Human THP-1 cell proteins captured by poly(I:C) versus poly(C)

Lysates of the human monocytic cell line THP-1 were incubated with poly(I:C), a synthetic double-stranded RNA analogue formed on poly(C) agarose beads, or with poly(C) beads alone, and bound proteins were identified by mass spectrometry. Poly(I:C) mimics viral double-stranded RNA and is sensed by receptors such as RIG-I and the kinase PKR.

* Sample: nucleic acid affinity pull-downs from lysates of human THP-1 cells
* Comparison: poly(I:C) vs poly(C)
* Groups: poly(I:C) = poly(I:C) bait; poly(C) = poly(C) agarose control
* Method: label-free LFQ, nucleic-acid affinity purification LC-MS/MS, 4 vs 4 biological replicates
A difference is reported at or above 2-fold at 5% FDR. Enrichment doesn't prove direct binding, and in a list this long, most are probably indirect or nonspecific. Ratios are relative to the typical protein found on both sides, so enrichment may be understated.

Of 852 proteins compared, 302 were enriched.

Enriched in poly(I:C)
* RIGI, Antiviral innate immune response receptor RIG-I  6700x, 4/4 agree
* APEX1, DNA repair nuclease/redox regulator APEX1  490x, 4/4 agree
* EIF2S1, Eukaryotic translation initiation factor 2 subunit 1  290x, 4/4 agree
* DNMT1, DNA (cytosine-5)-methyltransferase 1  230x, 4/4 agree
* EIF2S2, Eukaryotic translation initiation factor 2 subunit 2  190x, 4/4 agree
* EIF2AK2, Interferon-induced, double-stranded RNA-activated protein kinase  170x, 4/4 agree
* PSPC1, Paraspeckle component 1  160x, 4/4 agree
* PARP1, Poly [ADP-ribose] polymerase 1  130x, 4/4 agree
* CKAP5, Cytoskeleton-associated protein 5  120x, 4/4 agree
* EIF4B, Eukaryotic translation initiation factor 4B  95x, 4/4 agree
* XAB2, Pre-mRNA-splicing factor SYF1  78x, 4/4 agree
* TBC1D10B, TBC1 domain family member 10B  74x, 4/4 agree
* EIF2S3/EIF2S3B, Eukaryotic translation initiation factor 2 subunit 3  70x, 4/4 agree
* FEN1, Flap endonuclease 1  64x, 4/4 agree
* AQR, RNA helicase aquarius  53x, 4/4 agree
* RBM3, RNA-binding protein 3  48x, 4/4 agree
* EIF4H, Eukaryotic translation initiation factor 4H  43x, 4/4 agree
* RBM27, RNA-binding protein 27  40x, 4/4 agree
* C2orf49, Ashwin  40x, 4/4 agree
* MAP7D1, MAP7 domain-containing protein 1  40x, 4/4 agree
* MSN, Moesin  36x, 4/4 agree
* UPF3B, Regulator of nonsense transcripts 3B  33x, 4/4 agree
* ZNF346, Zinc finger protein 346  32x, 4/4 agree
* IFI16, Gamma-interferon-inducible protein 16  31x, 4/4 agree
* CTCF, Transcriptional repressor CTCF  31x, 4/4 agree
* EZR, Ezrin  31x, 4/4 agree
* ZBTB11, Zinc finger and BTB domain-containing protein 11  30x, 4/4 agree
* UPF2, Regulator of nonsense transcripts 2  27x, 4/4 agree
* EIF5B, Eukaryotic translation initiation factor 5B  27x, 4/4 agree
* PRPF4, U4/U6 small nuclear ribonucleoprotein Prp4  26x, 4/4 agree
* CIRBP, Cold-inducible RNA-binding protein  26x, 4/4 agree
* YTHDC2, 3'-5' RNA helicase YTHDC2  25x, 4/4 agree
* DRG1, Developmentally-regulated GTP-binding protein 1  25x, 4/4 agree
* SUB1, Activated RNA polymerase II transcriptional coactivator p15  24x, 4/4 agree
* SRPRA, Signal recognition particle receptor subunit alpha  24x, 4/4 agree
* ISY1, Pre-mRNA-splicing factor ISY1 homolog  23x, 4/4 agree
* SAP30BP, SAP30-binding protein  23x, 4/4 agree
* TAOK2, Serine/threonine-protein kinase TAO2  22x, 4/4 agree
* PRPF3, U4/U6 small nuclear ribonucleoprotein Prp3  22x, 4/4 agree
* NONO, Non-POU domain-containing octamer-binding protein  21x, 4/4 agree
* LRRC59, Leucine-rich repeat-containing protein 59  21x, 4/4 agree
* SFPQ, Splicing factor, proline- and glutamine-rich  19x, 4/4 agree
* TMPO, Lamina-associated polypeptide 2, isoform alpha  19x, 4/4 agree
* SRPRB, Signal recognition particle receptor subunit beta  18x, 4/4 agree
* RBBP4, Histone-binding protein RBBP4  17x, 4/4 agree
* DNAJC9, DnaJ homolog subfamily C member 9  17x, 4/4 agree
* DEK, Protein DEK  16x, 4/4 agree
* TAOK1, Serine/threonine-protein kinase TAO1  16x, 4/4 agree
* DDX42, ATP-dependent RNA helicase DDX42  16x, 4/4 agree
* BOP1, Ribosome biogenesis protein BOP1  15x, 4/4 agree
* H2AC21, Histone H2A type 2-B  14x, 4/4 agree
* CPSF6, Cleavage and polyadenylation specificity factor subunit 6  13x, 4/4 agree
* POLR1D, DNA-directed RNA polymerases I and III subunit RPAC2  13x, 4/4 agree
* PES1, Pescadillo homolog  13x, 4/4 agree
* DHX58, ATP-dependent RNA helicase DHX58  13x, 4/4 agree
* GPATCH4, G patch domain-containing protein 4  13x, 4/4 agree
* PRPF19, Pre-mRNA-processing factor 19  12x, 4/4 agree
* SMNDC1, Survival of motor neuron-related-splicing factor 30  12x, 4/4 agree
* NUDT21, Cleavage and polyadenylation specificity factor subunit 5  12x, 4/4 agree
* CDC20, Cell division cycle protein 20 homolog  12x, 4/4 agree
* WDR12, Ribosome biogenesis protein WDR12  11x, 4/4 agree
* FRG1, Protein FRG1  11x, 4/4 agree
* DHX36, ATP-dependent DNA/RNA helicase DHX36  11x, 4/4 agree
* DDX41, Probable ATP-dependent RNA helicase DDX41  11x, 4/4 agree
* PRRC2C, Protein PRRC2C  11x, 4/4 agree
* IQGAP1, Ras GTPase-activating-like protein IQGAP1  10x, 4/4 agree
* SNW1, SNW domain-containing protein 1  10x, 4/4 agree
* FAM98B, Protein FAM98B  10x, 4/4 agree
* MYL6, Myosin light polypeptide 6  10x, 4/4 agree
* NUDT16L1, Tudor-interacting repair regulator protein  10x, 4/4 agree
* NSUN4, 5-cytosine rRNA methyltransferase NSUN4  9.9x, 4/4 agree
* SCAF4, SR-related and CTD-associated factor 4  9.9x, 4/4 agree
* NEMF, Ribosome quality control complex subunit NEMF  9.7x, 4/4 agree
* EEF1D, Elongation factor 1-delta  9.7x, 4/4 agree
* CDC5L, Cell division cycle 5-like protein  9.5x, 4/4 agree
* RCC2, Protein RCC2  9.4x, 4/4 agree
* N4BP2L2, NEDD4-binding protein 2-like 2  9.4x, 4/4 agree
* SCAF11, Protein SCAF11  9.3x, 4/4 agree
* VAPA, Vesicle-associated membrane protein-associated protein A  9.2x, 4/4 agree
* CDK11B/CDK11A, Cyclin-dependent kinase 11B  9.1x, 4/4 agree
* PHRF1, PHD and RING finger domain-containing protein 1  9.1x, 4/4 agree
* MYCBP, c-Myc-binding protein  8.8x, 4/4 agree
* ALYREF, THO complex subunit 4  8.8x, 4/4 agree
* SND1, Staphylococcal nuclease domain-containing protein 1  8.8x, 4/4 agree
* PPIB, Peptidyl-prolyl cis-trans isomerase B  8.4x, 4/4 agree
* HMGB2, High mobility group protein B2  8.3x, 4/4 agree
* RNMT, mRNA cap guanine-N(7) methyltransferase  8.2x, 4/4 agree
* SRSF2, Serine/arginine-rich splicing factor 2  8.2x, 4/4 agree
* CEP170, Centrosomal protein of 170 kDa  8x, 4/4 agree
* CDC40, Pre-mRNA-processing factor 17  8x, 4/4 agree
* ZNFX1, NFX1-type zinc finger-containing protein 1  7.5x, 4/4 agree
* ZNF574, Zinc finger protein 574  7.4x, 4/4 agree
* PCF11, Pre-mRNA cleavage complex 2 protein Pcf11  7.1x, 4/4 agree
* CPT1A, Carnitine O-palmitoyltransferase 1, liver isoform  7.1x, 4/4 agree
* ASF1A, Histone chaperone ASF1A  7.1x, 4/4 agree
* RSRC2, Arginine/serine-rich coiled-coil protein 2  7x, 4/4 agree
* ARHGEF2, Rho guanine nucleotide exchange factor 2  7x, 4/4 agree
* TMCO1, Calcium load-activated calcium channel  7x, 4/4 agree
* FAM76B, Protein FAM76B  7x, 4/4 agree
* FXR1, RNA-binding protein FXR1  6.8x, 4/4 agree
* SLBP, Histone RNA hairpin-binding protein  6.7x, 4/4 agree
* ILF3, Interleukin enhancer-binding factor 3  6.7x, 4/4 agree
* RFC2, Replication factor C subunit 2  6.7x, 4/4 agree
* ADAR, Double-stranded RNA-specific adenosine deaminase  6.6x, 4/4 agree
* EXOSC4, Exosome complex component RRP41  6.5x, 4/4 agree
* CCAR1, Cell division cycle and apoptosis regulator protein 1  6.4x, 4/4 agree
* THRAP3, Thyroid hormone receptor-associated protein 3  6.4x, 4/4 agree
* LUC7L, Putative RNA-binding protein Luc7-like 1  6.3x, 4/4 agree
* U2AF1, Splicing factor U2AF 35 kDa subunit  6.3x, 4/4 agree
* ZNF207, BUB3-interacting and GLEBS motif-containing protein ZNF207  6.3x, 4/4 agree
* STT3B, Dolichyl-diphosphooligosaccharide--protein glycosyltransferase subunit STT3B  6.1x, 3/3 agree
* RBM26, RNA-binding protein 26  6.1x, 4/4 agree
* XRN1, 5'-3' exoribonuclease 1  6.1x, 4/4 agree
* SGPL1, Sphingosine-1-phosphate lyase 1  6.1x, 4/4 agree
* G3BP1, Ras GTPase-activating protein-binding protein 1  6x, 4/4 agree
* ECI1, Enoyl-CoA delta isomerase 1, mitochondrial  5.9x, 4/4 agree
* EEF1B2, Elongation factor 1-beta  5.9x, 4/4 agree
* SAFB, Scaffold attachment factor B1  5.9x, 4/4 agree
* KIF2A, Kinesin-like protein KIF2A  5.8x, 4/4 agree
* RBM33, RNA-binding protein 33  5.7x, 4/4 agree
* SART1, U4/U6.U5 tri-snRNP-associated protein 1  5.7x, 4/4 agree
* WDR5, WD repeat-containing protein 5  5.6x, 4/4 agree
* DNAJA1, DnaJ homolog subfamily A member 1  5.6x, 4/4 agree
* KCNAB2, Voltage-gated potassium channel subunit beta-2  5.6x, 4/4 agree
* LUC7L3, Luc7-like protein 3  5.6x, 4/4 agree
* BCAS2, Pre-mRNA-splicing factor SPF27  5.6x, 4/4 agree
* PRPF38B, Pre-mRNA-splicing factor 38B  5.5x, 4/4 agree
* CACTIN, Splicing factor Cactin  5.5x, 4/4 agree
* TFB1M, Dimethyladenosine transferase 1, mitochondrial  5.5x, 4/4 agree
* ZNF93, Zinc finger protein 93  5.4x, 4/4 agree
* KIFC1, Kinesin-like protein KIFC1  5.4x, 4/4 agree
* PLRG1, Pleiotropic regulator 1  5.3x, 4/4 agree
* EXOSC9, Exosome complex component RRP45  5.2x, 4/4 agree
* ILF2, Interleukin enhancer-binding factor 2  5.2x, 4/4 agree
* RTRAF, RNA transcription, translation and transport factor protein  5.1x, 4/4 agree
* CPSF7, Cleavage and polyadenylation specificity factor subunit 7  5.1x, 4/4 agree
* EXOSC3, Exosome complex component RRP40  5x, 4/4 agree
* CSDE1, Cold shock domain-containing protein E1  5x, 4/4 agree
* TCOF1, Treacle protein  5x, 4/4 agree
* TMA16, Translation machinery-associated protein 16  4.8x, 4/4 agree
* TRIM28, Transcription intermediary factor 1-beta  4.8x, 4/4 agree
* EEF1G, Elongation factor 1-gamma  4.8x, 4/4 agree
* DDX1, ATP-dependent RNA helicase DDX1  4.8x, 4/4 agree
* G3BP2, Ras GTPase-activating protein-binding protein 2  4.7x, 4/4 agree
* MTDH, Protein LYRIC  4.7x, 4/4 agree
* SREK1, Splicing regulatory glutamine/lysine-rich protein 1  4.7x, 4/4 agree
* STAU1, Double-stranded RNA-binding protein Staufen homolog 1  4.6x, 4/4 agree
* NIFK, MKI67 FHA domain-interacting nucleolar phosphoprotein  4.6x, 4/4 agree
* DDX46, Probable ATP-dependent RNA helicase DDX46  4.6x, 4/4 agree
* RTCB, RNA-splicing ligase RtcB homolog  4.5x, 4/4 agree
* NSUN5, 28S rRNA (cytosine-C(5))-methyltransferase  4.5x, 4/4 agree
* ARL6IP4, ADP-ribosylation factor-like protein 6-interacting protein 4  4.5x, 4/4 agree
* BUB3, Mitotic checkpoint protein BUB3  4.4x, 4/4 agree
* SUPT16H, FACT complex subunit SPT16  4.4x, 4/4 agree
* PRRC2A, Protein PRRC2A  4.4x, 4/4 agree
* NCL, Nucleolin  4.4x, 4/4 agree
* DTX3L, E3 ubiquitin-protein ligase DTX3L  4.4x, 4/4 agree
* STRAP, Serine-threonine kinase receptor-associated protein  4.3x, 4/4 agree
* DOCK2, Dedicator of cytokinesis protein 2  4.3x, 4/4 agree
* FAM120B, Constitutive coactivator of peroxisome proliferator-activated receptor gamma  4.3x, 4/4 agree
* MYO1F, Unconventional myosin-If  4.2x, 4/4 agree
* LUC7L2, Putative RNA-binding protein Luc7-like 2  4.2x, 4/4 agree
* SPI1, Transcription factor PU.1  4.1x, 4/4 agree
* SRRM1, Serine/arginine repetitive matrix protein 1  4x, 4/4 agree
* SRBD1, S1 RNA-binding domain-containing protein 1  4x, 4/4 agree
* PUF60, Poly(U)-binding-splicing factor PUF60  3.9x, 4/4 agree
* POLR2E, DNA-directed RNA polymerases I, II, and III subunit RPABC1  3.9x, 3/3 agree
* EXOSC8, Exosome complex component RRP43  3.8x, 4/4 agree
* RPF2, Ribosome production factor 2 homolog  3.8x, 4/4 agree
* DHX9, ATP-dependent RNA helicase A  3.8x, 4/4 agree
* EXOSC1, Exosome complex component CSL4  3.7x, 4/4 agree
* CPNE2, Copine-2  3.7x, 4/4 agree
* PPIH, Peptidyl-prolyl cis-trans isomerase H  3.7x, 4/4 agree
* PRKRA, Interferon-inducible double-stranded RNA-dependent protein kinase activator A  3.5x, 4/4 agree
* HADHA, Trifunctional enzyme subunit alpha, mitochondrial  3.5x, 4/4 agree
* TXLNA, Alpha-taxilin  3.5x, 4/4 agree
* CDC42, Cell division control protein 42 homolog  3.4x, 4/4 agree
* KHDRBS1, KH domain-containing, RNA-binding, signal transduction-associated protein 1  3.3x, 4/4 agree
* RAMAC, RNA guanine-N7 methyltransferase activating subunit  3.3x, 4/4 agree
* PPIL1, Peptidyl-prolyl cis-trans isomerase-like 1  3.3x, 4/4 agree
* LSM14A, Protein LSM14 homolog A  3.3x, 4/4 agree
* MTREX, Exosome RNA helicase MTR4  3.3x, 4/4 agree
* DDX60, Probable ATP-dependent RNA helicase DDX60  3.3x, 4/4 agree
* SRSF11, Serine/arginine-rich splicing factor 11  3.2x, 4/4 agree
* TFB2M, Dimethyladenosine transferase 2, mitochondrial  3.2x, 4/4 agree
* SPOUT1, 28S rRNA (uridine-N(3))-methyltransferase  3.2x, 4/4 agree
* U2AF2, Splicing factor U2AF 65 kDa subunit  3.2x, 4/4 agree
* TECR, Very-long-chain enoyl-CoA reductase  3.2x, 4/4 agree
* POP1, Ribonucleases P/MRP protein subunit POP1  3.1x, 4/4 agree
* PRPF38A, Pre-mRNA-splicing factor 38A  3.1x, 4/4 agree
* BCLAF1, Bcl-2-associated transcription factor 1  3.1x, 4/4 agree
* SRSF9, Serine/arginine-rich splicing factor 9  3.1x, 4/4 agree
* TARDBP, TAR DNA-binding protein 43  3.1x, 4/4 agree
* DDX21, Nucleolar RNA helicase 2  3.1x, 4/4 agree
* SQOR, Sulfide:quinone oxidoreductase, mitochondrial  3.1x, 4/4 agree
* RFC4, Replication factor C subunit 4  3x, 4/4 agree
* EIF1AX/EIF1AY, Eukaryotic translation initiation factor 1A, X-chromosomal  3x, 4/4 agree
* HNRNPM, Heterogeneous nuclear ribonucleoprotein M  3x, 4/4 agree
* TIMM13, Mitochondrial import inner membrane translocase subunit Tim13  3x, 4/4 agree
* TUBG1/TUBG2, Tubulin gamma-1 chain  3x, 4/4 agree
* MNDA, Myeloid cell nuclear differentiation antigen  3x, 4/4 agree
* VAV1, Proto-oncogene vav  2.9x, 4/4 agree
* RBM7, RNA-binding protein 7  2.9x, 4/4 agree
* EWSR1, RNA-binding protein EWS  2.9x, 4/4 agree
* ERI1, 3'-5' exoribonuclease 1  2.8x, 4/4 agree
* EXOSC10, Exosome complex component 10  2.8x, 4/4 agree
* RECQL4, ATP-dependent DNA helicase Q4  2.8x, 4/4 agree
* HMGB1/HMGB1P1, High mobility group protein B1  2.8x, 4/4 agree
* PBXIP1, Pre-B-cell leukemia transcription factor-interacting protein 1  2.8x, 4/4 agree
* PARP9, Protein mono-ADP-ribosyltransferase PARP9  2.7x, 4/4 agree
* EIF3L, Eukaryotic translation initiation factor 3 subunit L  2.7x, 4/4 agree
* DDX5, Probable ATP-dependent RNA helicase DDX5  2.7x, 4/4 agree
* PRKDC, DNA-dependent protein kinase catalytic subunit  2.7x, 4/4 agree
* PTDSS1, Phosphatidylserine synthase 1  2.6x, 3/3 agree
* SON, Protein SON  2.6x, 4/4 agree
* ZCCHC8, Zinc finger CCHC domain-containing protein 8  2.5x, 4/4 agree
* PYCR2, Pyrroline-5-carboxylate reductase 2  2.5x, 4/4 agree
* EIF3D, Eukaryotic translation initiation factor 3 subunit D  2.5x, 4/4 agree
* NOM1, Nucleolar MIF4G domain-containing protein 1  2.5x, 4/4 agree
* NKAP, NF-kappa-B-activating protein  2.5x, 4/4 agree
* SSRP1, FACT complex subunit SSRP1  2.5x, 4/4 agree
* EXOSC7, Exosome complex component RRP42  2.4x, 4/4 agree
* RBMX/RBMXL1, RNA-binding motif protein, X chromosome  2.4x, 4/4 agree
* RPN1, Dolichyl-diphosphooligosaccharide--protein glycosyltransferase subunit 1  2.4x, 4/4 agree
* H2BC14/H2BC9/H2BC15/…, Histone H2B type 1-M  2.4x, 4/4 agree
* NACA, Nascent polypeptide-associated complex subunit alpha, muscle-specific form  2.4x, 4/4 agree
* SKP1, S-phase kinase-associated protein 1  2.4x, 4/4 agree
* UBTF, Nucleolar transcription factor 1  2.4x, 4/4 agree
* LUZP1, Leucine zipper protein 1  2.4x, 4/4 agree
* DHX15, ATP-dependent RNA helicase DHX15  2.3x, 4/4 agree
* FAM98A, Protein FAM98A  2.3x, 4/4 agree
* OAS2, 2'-5'-oligoadenylate synthase 2  2.3x, 4/4 agree
* H3C15, Histone H3.2  2.3x, 4/4 agree
* LRRC47, Leucine-rich repeat-containing protein 47  2.3x, 4/4 agree
* PRPF40A, Pre-mRNA-processing factor 40 homolog A  2.3x, 4/4 agree
* RSRC1, Serine/Arginine-related protein 53  2.3x, 4/4 agree
* UBAP2L, Ubiquitin-associated protein 2-like  2.2x, 4/4 agree
* GSTM3, Glutathione S-transferase Mu 3  2.2x, 4/4 agree
* RIOK2, Serine/threonine-protein kinase RIO2  2.2x, 4/4 agree
* DGKZ, Diacylglycerol kinase zeta  2.2x, 4/4 agree
* ELOC, Elongin-C  2.2x, 4/4 agree
* EPRS1, Bifunctional glutamate/proline--tRNA ligase  2.2x, 4/4 agree
* TRMT2A, tRNA (uracil-5-)-methyltransferase homolog A  2.2x, 4/4 agree
* ATAD3A, ATPase family AAA domain-containing protein 3A  2.2x, 4/4 agree
* EIF3K, Eukaryotic translation initiation factor 3 subunit K  2.2x, 4/4 agree
* IFIT3, Interferon-induced protein with tetratricopeptide repeats 3  2.1x, 4/4 agree
* PPAN, Suppressor of SWI4 1 homolog  2.1x, 4/4 agree
* RFC1, Replication factor C subunit 1  2.1x, 4/4 agree
* LBR, Delta(14)-sterol reductase LBR  2.1x, 4/4 agree
* SNRNP200, U5 small nuclear ribonucleoprotein 200 kDa helicase  2x, 4/4 agree

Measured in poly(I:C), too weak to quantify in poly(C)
* RTCA, RNA 3'-terminal phosphate cyclase  4/4 replicates
* KIF2C, Kinesin-like protein KIF2C  4/4 replicates
* PPIE, Peptidyl-prolyl cis-trans isomerase E  4/4 replicates
* TCERG1, Transcription elongation regulator 1  4/4 replicates
* TFAM, Transcription factor A, mitochondrial  4/4 replicates
* ANGEL2, Protein angel homolog 2  4/4 replicates
* ARHGEF1, Rho guanine nucleotide exchange factor 1  4/4 replicates
* CHAF1B, Chromatin assembly factor 1 subunit B  4/4 replicates
* NSRP1, Nuclear speckle splicing regulatory protein 1  4/4 replicates
* STRBP, Spermatid perinuclear RNA-binding protein  4/4 replicates
* BAIAP2, BAR/IMD domain-containing adapter protein 2  4/4 replicates
* CHAF1A, Chromatin assembly factor 1 subunit A  4/4 replicates
* HMGN1, Non-histone chromosomal protein HMG-14  4/4 replicates
* ZNF830, Zinc finger protein 830  4/4 replicates
* NF2, Merlin  4/4 replicates
* DBR1, Lariat debranching enzyme  4/4 replicates
* NELFE, Negative elongation factor E  4/4 replicates
* SMARCAL1, SWI/SNF-related matrix-associated actin-dependent regulator of chromatin subfamily A-like protein 1  4/4 replicates
* GTF2F2, General transcription factor IIF subunit 2  4/4 replicates
* ARHGAP4, Rho GTPase-activating protein 4  4/4 replicates
* SLAIN2, SLAIN motif-containing protein 2  4/4 replicates
* MORF4L2, Mortality factor 4-like protein 2  4/4 replicates
* EIF5, Eukaryotic translation initiation factor 5  4/4 replicates
* ASF1B, Histone chaperone ASF1B  4/4 replicates
* RRP9, U3 small nucleolar RNA-interacting protein 2  4/4 replicates
* AP3D1, AP-3 complex subunit delta-1  4/4 replicates
* ARRB1, Beta-arrestin-1  4/4 replicates
* THYN1, Thymocyte nuclear protein 1  4/4 replicates
* ZFP91/ZNF653, E3 ubiquitin-protein ligase ZFP91  4/4 replicates
* POLR1C, DNA-directed RNA polymerases I and III subunit RPAC1  4/4 replicates
* PPIL4, Peptidyl-prolyl cis-trans isomerase-like 4  4/4 replicates
* MPHOSPH10, U3 small nucleolar ribonucleoprotein protein MPP10  4/4 replicates
* MAP4K4, Mitogen-activated protein kinase kinase kinase kinase 4  4/4 replicates
* GTF2F1, General transcription factor IIF subunit 1  4/4 replicates
* DNAJC2, DnaJ homolog subfamily C member 2  4/4 replicates
* PDS5B, Sister chromatid cohesion protein PDS5 homolog B  4/4 replicates
* BRD4, Bromodomain-containing protein 4  4/4 replicates
* DNAJC1, DnaJ homolog subfamily C member 1  4/4 replicates
* PPP1R12A, Protein phosphatase 1 regulatory subunit 12A  4/4 replicates
* POLD3, DNA polymerase delta subunit 3  4/4 replicates
* ARHGAP15, Rho GTPase-activating protein 15  4/4 replicates
* MARK2, Serine/threonine-protein kinase MARK2  4/4 replicates
* CHD8/CHD7/CHD9/…, Chromodomain-helicase-DNA-binding protein 8  4/4 replicates
* CDC73, Parafibromin  4/4 replicates
* HSPA14, Heat shock 70 kDa protein 14  4/4 replicates
* CWC22, Pre-mRNA-splicing factor CWC22 homolog  4/4 replicates
* POLD1, DNA polymerase delta catalytic subunit  4/4 replicates
* NXF1, Nuclear RNA export factor 1  4/4 replicates
* RUVBL1, RuvB-like 1  4/4 replicates
* FAM111B, Serine protease FAM111B  4/4 replicates
* PLCB3, 1-phosphatidylinositol 4,5-bisphosphate phosphodiesterase beta-3  4/4 replicates
* GOLGA2, Golgin subfamily A member 2  4/4 replicates

The double-stranded RNA sensors RIG-I (about 6,700-fold) and PKR (EIF2AK2) are among the most strongly enriched, together with subunits of eIF2, the translation factor phosphorylated by PKR. Many DNA-associated proteins, including DNMT1, PARP1, APEX1, FEN1, CTCF and IFI16, are also enriched, so part of this set likely reflects general nucleic-acid binding rather than recognition specific to double-stranded RNA.